# Polar metabolites identified in stool of children at high risk of peanut allergy

Stool was collected in infancy and again in mid-childhood from children enrolled for a high risk of peanut allergy because of egg or milk allergy or atopic dermatitis. Some of these children went on to develop peanut allergy and others did not. Polar metabolites were extracted and analysed by hydrophilic-interaction liquid chromatography with tandem mass spectrometry. Compounds were named by matching their fragment spectra against reference libraries, so each name is a putative identification.

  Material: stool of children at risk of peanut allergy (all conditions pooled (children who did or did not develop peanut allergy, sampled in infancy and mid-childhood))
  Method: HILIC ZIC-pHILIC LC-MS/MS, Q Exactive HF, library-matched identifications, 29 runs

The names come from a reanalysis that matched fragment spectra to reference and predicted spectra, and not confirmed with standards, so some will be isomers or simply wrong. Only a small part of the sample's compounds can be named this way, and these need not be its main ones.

| metabolite | runs found in |
| --- | --- |
| Cholic acid | 16/29 |
| Dipicolinic acid | 15/29 |
| N-Acetylhistidine | 14/29 |
| N-Acetylmuramic acid | 14/29 |
| Tryptophan | 14/29 |
| Thiamine | 13/29 |
| N-Acetylhistamine | 12/29 |
| Pantothenic acid | 11/29 |
| Tyrosine | 11/29 |
| Methionine | 10/29 |
| N,N'-Diacetylcadaverine | 10/29 |
| N6,N6,N6-Trimethyllysine | 10/29 |
| N,N'-Diacetylputrescine | 8/29 |
| N-Acetylphenylalanine | 8/29 |
| Nicotinamide riboside | 8/29 |
| Histidine | 7/29 |
| Indolelactic acid | 7/29 |
| N-Acetylglutamic acid | 7/29 |
| Phenylacetylglutamine | 7/29 |
| Tetrahydroharman-3-carboxylic acid | 7/29 |
| Tyrosyl-proline | 7/29 |
| pyroGlu-Pro | 6/29 |
| Serine | 6/29 |
| N-Acetylputrescine | 5/29 |
| Valylphenylalanine | 5/29 |
| Valylproline | 5/29 |
| gamma-Glutamylmethionine | 4/29 |
| Glutamic acid | 4/29 |
| Methionine sulfoxide | 4/29 |
| N-Acetylmethionine | 4/29 |
| N-Acetyltryptophan | 4/29 |
| Phe-C4:0 | 4/29 |
| Urocanic acid | 4/29 |
| Val-Glu | 4/29 |
| Anserine | 3/29 |
| Cyclo(His-Pro) | 3/29 |
| Pseudouridine | 3/29 |
| Thr-Pro | 3/29 |
| Thymine | 3/29 |
| Uric acid | 3/29 |
| Val-Tyr | 3/29 |
| 1,7-Dimethyluric acid | 2/29 |
| 2,5-Bis(acetylamino)pentanoic acid | 2/29 |
| 7-Methylguanine | 2/29 |
| Citrulline | 2/29 |
| cyclo(Tyr-Pro) | 2/29 |
| Deoxyguanosine | 2/29 |
| Deoxyinosine | 2/29 |
| Ergothioneine | 2/29 |
| Hypaphorine | 2/29 |
| Met-C4:0 | 2/29 |
| N-Acetylneuraminic acid | 2/29 |
| N-Methyltyramine | 2/29 |
| Phenylacetylglutamic acid | 2/29 |
| Phenylalanine | 2/29 |
| Phenylethanolamine | 2/29 |
| Quinic acid | 2/29 |
| S-Adenosylmethionine | 2/29 |
| Suberic acid | 2/29 |

The list reflects the mixed origin of faecal material. Some compounds are host-derived, such as the primary bile acid cholic acid. Others come from gut bacteria, including N-acetylmuramic acid from peptidoglycan, dipicolinic acid from bacterial spores, indolelactic acid and acetylated polyamines, and still others are dietary, such as quinic acid, hypaphorine and the caffeine metabolite 1,7-dimethyluric acid. The runs come from only 20 children, each sampled twice (in infancy and mid-childhood), so they are not all independent individuals.